BEST4 (Bestrophin-4), Homo sapiens [Q8NFU0]

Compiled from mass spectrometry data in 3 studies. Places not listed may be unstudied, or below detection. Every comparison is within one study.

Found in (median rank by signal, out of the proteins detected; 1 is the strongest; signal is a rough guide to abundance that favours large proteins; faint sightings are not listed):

jejunal enterocytes; #1400 of 6200 (1 study)
jejunal mucosa; #2500 of 6400 (1 study)
colon goblet cells; #3900 of 6800 (1 study)

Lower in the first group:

extracellular vesicles isolated from the interstitium of human colon tissue | colon tumour vs non-tumour mucosa | 2.9x (n=10)